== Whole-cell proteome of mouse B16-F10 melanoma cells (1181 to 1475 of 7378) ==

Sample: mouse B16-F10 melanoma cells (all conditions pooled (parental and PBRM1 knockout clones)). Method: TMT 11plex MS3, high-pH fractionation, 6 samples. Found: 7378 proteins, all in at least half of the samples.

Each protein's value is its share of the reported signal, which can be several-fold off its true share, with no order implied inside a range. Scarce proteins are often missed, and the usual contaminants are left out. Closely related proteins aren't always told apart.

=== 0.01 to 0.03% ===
Acad8 (Isobutyryl-CoA dehydrogenase, mitochondrial); Acadm (Medium-chain specific acyl-CoA dehydrogenase, mitochondrial); Acap2 (Arf-GAP with coiled-coil, ANK repeat and PH domain-containing protein 2); Acsl4 (Long-chain-fatty-acid--CoA ligase 4); Adh5 (Alcohol dehydrogenase class-3); Adh7 (All-trans-retinol dehydrogenase [NAD(+)] ADH7); Adrm1 (Proteasomal ubiquitin receptor ADRM1); Adss1 (Adenylosuccinate synthetase isozyme 1); Agfg1 (Arf-GAP domain and FG repeat-containing protein 1); Aimp2 (Aminoacyl tRNA synthase complex-interacting multifunctional protein 2); Akap8 (A-kinase anchor protein 8); Aldh16a1 (Aldehyde dehydrogenase family 16 member A1); Anapc4 (Anaphase-promoting complex subunit 4); Anapc5 (Anaphase-promoting complex subunit 5); Anxa11 (Annexin A11); Anxa4 (Annexin A4); Anxa7 (Annexin A7); Apaf1 (Apoptotic protease-activating factor 1).
Apex1 (DNA repair nuclease/redox regulator APEX1); Aqr (RNA helicase aquarius); Arfgef2 (Brefeldin A-inhibited guanine nucleotide-exchange protein 2); Arhgef12 (Rho guanine nucleotide exchange factor 12); Arid2 (AT-rich interactive domain-containing protein 2); Armc8 (Armadillo repeat-containing protein 8); Arpc1b (Actin-related protein 2/3 complex subunit 1B); Arpc4 (Actin-related protein 2/3 complex subunit 4); Atl3 (Atlastin-3); Atox1 (Copper transport protein ATOX1); Atp2b1 (Plasma membrane calcium-transporting ATPase 1); Atp6v1d (V-type proton ATPase subunit D); Atp7a (Copper-transporting ATPase 1); Atxn2 (Ataxin-2); Bag6 (Large proline-rich protein BAG6); Baz1a (Bromodomain adjacent to zinc finger domain protein 1A); Bub3 (Mitotic checkpoint protein BUB3); Bysl (Bystin).
C1qbp (Complement component 1 Q subcomponent-binding protein, mitochondrial); Camk2d (Calcium/calmodulin-dependent protein kinase type II subunit delta); Casp8 (Caspase-8); Cd44 (CD44 antigen); Cdc16 (Cell division cycle protein 16 homolog); Cdc23 (Cell division cycle protein 23 homolog); Cdc73 (Parafibromin); Cdk4 (Cyclin-dependent kinase 4); Cfl2 (Cofilin-2); Chchd3 (MICOS complex subunit Mic19); Chd1 (Chromodomain-helicase-DNA-binding protein 1); Chek1 (Serine/threonine-protein kinase Chk1); Ciapin1 (Anamorsin); Clint1 (Clathrin interactor 1); Clta (Clathrin light chain A); Cmpk1 (UMP-CMP kinase); Cnot9 (CCR4-NOT transcription complex subunit 9); Cops3 (COP9 signalosome complex subunit 3).
Cops5 (COP9 signalosome complex subunit 5); Cpd (Carboxypeptidase D); Crk (Adapter molecule crk); Crnkl1 (Crooked neck-like protein 1); Csnk2b (Casein kinase II subunit beta); Cstf3 (Cleavage stimulation factor subunit 3); Ctc1 (CST complex subunit CTC1); Ctcf (Transcriptional repressor CTCF); Ctnnb1 (Catenin beta-1); Ctsd (Cathepsin D); Cul4a (Cullin-4A); Cwc22 (Pre-mRNA-splicing factor CWC22 homolog); Cycs (Cytochrome c, somatic); Cyp51a1 (Lanosterol 14-alpha demethylase); Daam1 (Disheveled-associated activator of morphogenesis 1); Dbi (Acyl-CoA-binding protein); Dbt (Lipoamide acyltransferase component of branched-chain alpha-keto acid dehydrogenase complex, mitochondrial); Dcaf8 (DDB1- and CUL4-associated factor 8).
Dctn3 (Dynactin subunit 3); Ddx10 (Probable ATP-dependent RNA helicase DDX10); Ddx20 (Probable ATP-dependent RNA helicase DDX20); Ddx39b (Spliceosome RNA helicase Ddx39b); Ddx47 (Probable ATP-dependent RNA helicase DDX47); Ddx54 (ATP-dependent RNA helicase DDX54); Dhx8 (ATP-dependent RNA helicase DHX8); Diaph1 (Protein diaphanous homolog 1); Dimt1 (Dimethyladenosine transferase); Dis3l2 (DIS3-like exonuclease 2); Dlst (Dihydrolipoyllysine-residue succinyltransferase component of 2-oxoglutarate dehydrogenase complex, mitochondrial); Dnajc10 (DnaJ homolog subfamily C member 10); Dpp9 (Dipeptidyl peptidase 9); Drg1 (Developmentally-regulated GTP-binding protein 1); Dynll1 (Dynein light chain 1, cytoplasmic); Eci1 (Enoyl-CoA delta isomerase 1, mitochondrial); Eed (Polycomb protein EED); Eefsec (Selenocysteine-specific elongation factor).
Ehd3 (EH domain-containing protein 3); Eif2b1 (Translation initiation factor eIF2B subunit alpha); Eif3j2 (Eukaryotic translation initiation factor 3 subunit J-B); Eif4g3 (Eukaryotic translation initiation factor 4 gamma 3); Eif6 (Eukaryotic translation initiation factor 6); Elp2 (Elongator complex protein 2); Emc8 (ER membrane protein complex subunit 8); Eps15 (Epidermal growth factor receptor substrate 15); Esyt2 (Extended synaptotagmin-2); Exoc5 (Exocyst complex component 5); Ezr (Ezrin); Faf1 (FAS-associated factor 1); Farp1 (FERM, ARHGEF and pleckstrin domain-containing protein 1); Farsa (Phenylalanine--tRNA ligase alpha subunit); Fen1 (Flap endonuclease 1); Filip1l (Filamin A-interacting protein 1-like); Fkbp8 (Peptidyl-prolyl cis-trans isomerase FKBP8); Flot2 (Flotillin-2).
Fmr1 (Fragile X messenger ribonucleoprotein 1); Fto (Alpha-ketoglutarate-dependent dioxygenase FTO); Galk2 (N-acetylgalactosamine kinase); Gcc1 (GRIP and coiled-coil domain-containing protein 1); Gclm (Glutamate--cysteine ligase regulatory subunit); Get3 (ATPase GET3); Golga2 (Golgin subfamily A member 2); Gphn (Gephyrin); Gsn (Gelsolin); Gspt1 (Eukaryotic peptide chain release factor GTP-binding subunit ERF3A); Gys1 (Glycogen [starch] synthase, muscle); H2az2 (Histone H2A.V); Hbs1l (HBS1-like protein); Hdgfl2 (Hepatoma-derived growth factor-related protein 2); Heatr3 (HEAT repeat-containing protein 3); Hibch (3-hydroxyisobutyryl-CoA hydrolase, mitochondrial); Hint1 (Adenosine 5'-monophosphoramidase HINT1); Hm13 (Signal peptide peptidase).
Hmox2 (Heme oxygenase 2); Hnrnpd (Heterogeneous nuclear ribonucleoprotein D0); Hnrnph1 (Heterogeneous nuclear ribonucleoprotein H); Hnrnpul1 (Heterogeneous nuclear ribonucleoprotein U-like protein 1); Hook3 (Protein Hook homolog 3); Hspa4l (Heat shock 70 kDa protein 4L); Htatsf1 (17S U2 SnRNP complex component HTATSF1); Idh3g (Isocitrate dehydrogenase [NAD] subunit gamma 1, mitochondrial); Ints3 (Integrator complex subunit 3); Itpa (Inosine triphosphate pyrophosphatase); Itsn1 (Intersectin-1); Ivd (Isovaleryl-CoA dehydrogenase, mitochondrial); Ivns1abp (Influenza virus NS1A-binding protein homolog); Jpt1 (Jupiter microtubule associated homolog 1); Jpt2 (Jupiter microtubule associated homolog 2); Kank2 (KN motif and ankyrin repeat domain-containing protein 2); Khdrbs1 (KH domain-containing, RNA-binding, signal transduction-associated protein 1); Kif20a (Kinesin-like protein KIF20A).
Kif23 (Kinesin-like protein KIF23); Kif2c (Kinesin-like protein KIF2C); Kyat3 (Kynurenine--oxoglutarate transaminase 3); Larp7 (La-related protein 7); Lbr (Delta(14)-sterol reductase LBR); Limch1 (LIM and calponin homology domains-containing protein 1); Lrch3 (DISP complex protein LRCH3); Macroh2a1 (Core histone macro-H2A.1); Mad2l1 (Mitotic spindle assembly checkpoint protein MAD2A); Map2k2 (Dual specificity mitogen-activated protein kinase kinase 2); Map3k4 (Mitogen-activated protein kinase kinase kinase 4); Mapk14 (Mitogen-activated protein kinase 14); Marcks (Myristoylated alanine-rich C-kinase substrate); Mat2b (Methionine adenosyltransferase 2 subunit beta); Me1 (NADP-dependent malic enzyme); Me2 (NAD-dependent malic enzyme, mitochondrial); Mettl13 (eEF1A lysine and N-terminal methyltransferase); Micall2 (MICAL-like protein 2).
Mrpl11 (Large ribosomal subunit protein uL11m); Mrps22 (Small ribosomal subunit protein mS22); Mrps5 (Small ribosomal subunit protein uS5m); Msi2 (RNA-binding protein Musashi homolog 2); Msto1 (Protein misato homolog 1); Myg1 (MYG1 exonuclease); Myl12b (Myosin regulatory light chain 12B); Myl6 (Myosin light polypeptide 6); Naca (Nascent polypeptide-associated complex subunit alpha, muscle-specific form); Nans (N-acetylneuraminate-9-phosphate synthase); Napa (Alpha-soluble NSF attachment protein); Ndc80 (Kinetochore protein NDC80 homolog); Necap2 (Adaptin ear-binding coat-associated protein 2); Nelfb (Negative elongation factor B); Nhlrc2 (NHL repeat-containing protein 2); Nmd3 (60S ribosomal export protein NMD3); Nob1 (RNA-binding protein NOB1); Noc3l (Nucleolar complex protein 3 homolog).
Nol8 (Nucleolar protein 8); Nop53 (Ribosome biogenesis protein NOP53); Nop58 (Nucleolar protein 58); Nsd2 (Histone-lysine N-methyltransferase NSD2); Nup54 (Nuclear pore complex protein Nup54); Ogfr (Opioid growth factor receptor); P4ha1 (Prolyl 4-hydroxylase subunit alpha-1); Pcbp2 (Poly(rC)-binding protein 2); Pcca (Propionyl-CoA carboxylase alpha chain, mitochondrial); Pcmt1 (Protein-L-isoaspartate(D-aspartate) O-methyltransferase); Pebp1 (Phosphatidylethanolamine-binding protein 1); Pfdn5 (Prefoldin subunit 5); Pfkp (ATP-dependent 6-phosphofructokinase, platelet type); Picalm (Phosphatidylinositol-binding clathrin assembly protein); Pik3r4 (Phosphoinositide 3-kinase regulatory subunit 4); Pikfyve (1-phosphatidylinositol 3-phosphate 5-kinase); Pin1 (Peptidyl-prolyl cis-trans isomerase NIMA-interacting 1); Pitpna (Phosphatidylinositol transfer protein alpha isoform).
Pkn2 (Serine/threonine-protein kinase N2); Plk1 (Serine/threonine-protein kinase PLK1); Pofut2 (GDP-fucose protein O-fucosyltransferase 2); Poglut2 (Protein O-glucosyltransferase 2); Pold3 (DNA polymerase delta subunit 3); Ppp1r18 (Phostensin); Ppp1r7 (Protein phosphatase 1 regulatory subunit 7); Ppp2r2a (Serine/threonine-protein phosphatase 2A 55 kDa regulatory subunit B alpha isoform); Ppp4r2 (Serine/threonine-protein phosphatase 4 regulatory subunit 2); Prim1 (DNA primase small subunit); Prkdc (DNA-dependent protein kinase catalytic subunit); Psma1 (Proteasome subunit alpha type-1); Psma3 (Proteasome subunit alpha type-3); Psma6 (Proteasome subunit alpha type-6); Psma7 (Proteasome subunit alpha type-7); Psmb2 (Proteasome subunit beta type-2); Psmb6 (Proteasome subunit beta type-6); Psmd14 (26S proteasome non-ATPase regulatory subunit 14).
Psmd8 (26S proteasome non-ATPase regulatory subunit 8); Ptpn6 (Tyrosine-protein phosphatase non-receptor type 6); Purb (Transcriptional regulator protein Pur-beta); Pus10 (tRNA pseudouridine synthase Pus10); Q9D937 (Uncharacterized protein C11orf98 homolog); Rab3gap1 (Rab3 GTPase-activating protein catalytic subunit); Rabep2 (Rab GTPase-binding effector protein 2); Ranbp3 (Ran-binding protein 3); Raver1 (Ribonucleoprotein PTB-binding 1); Rbm17 (Splicing factor 45); Rcc1 (Regulator of chromosome condensation); Rcn1 (Reticulocalbin-1); Rfc1 (Replication factor C subunit 1); Rnmt (mRNA cap guanine-N(7) methyltransferase); Rpf2 (Ribosome production factor 2 homolog); Rpl19 (Large ribosomal subunit protein eL19); Rps14 (Small ribosomal subunit protein uS11); Rps25 (Small ribosomal subunit protein eS25).
Rps26 (Small ribosomal subunit protein eS26); Rrp1b (Ribosomal RNA processing protein 1 homolog B); Rrs1 (Ribosome biogenesis regulatory protein homolog); Safb (Scaffold attachment factor B1); Safb2 (Scaffold attachment factor B2); Sart1 (U4/U6.U5 tri-snRNP-associated protein 1); Scrn1 (Secernin-1); Sdhb (Succinate dehydrogenase [ubiquinone] iron-sulfur subunit, mitochondrial); Sec61a1 (Protein transport protein Sec61 subunit alpha isoform 1); Sf1 (Splicing factor 1); Sgta (Small glutamine-rich tetratricopeptide repeat-containing protein alpha); Slc25a24 (Mitochondrial adenyl nucleotide antiporter SLC25A24); Slfn9 (Schlafen family member 9); Sltm (SAFB-like transcription modulator); Smpd4 (Sphingomyelin phosphodiesterase 4); Snrpb (Small nuclear ribonucleoprotein-associated protein B); Snrpd2 (Small nuclear ribonucleoprotein Sm D2); Sntb1 (Beta-1-syntrophin).
Sorbs1 (Sorbin and SH3 domain-containing protein 1); Sorbs2 (Sorbin and SH3 domain-containing protein 2); Spag7 (Sperm-associated antigen 7); Specc1l (Cytospin-A); Spen (Msx2-interacting protein); Srgap2 (SLIT-ROBO Rho GTPase-activating protein 2); Stag2 (Cohesin subunit SA-2); Stk10 (Serine/threonine-protein kinase 10); Strn3 (Striatin-3); Strn4 (Striatin-4); Stub1 (E3 ubiquitin-protein ligase CHIP); Tars2 (Threonine--tRNA ligase, mitochondrial); Tbc1d15 (TBC1 domain family member 15); Tbcb (Tubulin-folding cofactor B); Tbl3 (Transducin beta-like protein 3); Tecpr1 (Tectonin beta-propeller repeat-containing protein 1); Thada (tRNA (32-2'-O)-methyltransferase regulator THADA); Thoc3 (THO complex subunit 3).
Tm9sf2 (Transmembrane 9 superfamily member 2); Tmed10 (Transmembrane emp24 domain-containing protein 10); Tmem214 (Transmembrane protein 214); Tns3 (Tensin-3); Tor1aip1 (Torsin-1A-interacting protein 1); Tsfm (Elongation factor Ts, mitochondrial); Ttll12 (Tubulin--tyrosine ligase-like protein 12); Tubgcp2 (Gamma-tubulin complex component 2); Uaca (Uveal autoantigen with coiled-coil domains and ankyrin repeats); Ube2m (NEDD8-conjugating enzyme Ubc12); Uchl5 (Ubiquitin carboxyl-terminal hydrolase isozyme L5); Upf2 (Regulator of nonsense transcripts 2); Usp39 (Ubiquitin carboxyl-terminal hydrolase 39); Utp6 (U3 small nucleolar RNA-associated protein 6 homolog); Vapb (Vesicle-associated membrane protein-associated protein B); Vps26a (Vacuolar protein sorting-associated protein 26A); Vps39 (Vam6/Vps39-like protein); Vwa5a (von Willebrand factor A domain-containing protein 5A).
Wbp11 (WW domain-binding protein 11); Wdhd1 (WD repeat and HMG-box DNA-binding protein 1); Wdr43 (WD repeat-containing protein 43); Wdr75 (WD repeat-containing protein 75); Zc3h18 (Zinc finger CCCH domain-containing protein 18); Zmpste24 (CAAX prenyl protease 1 homolog); Zpr1 (Zinc finger protein ZPR1).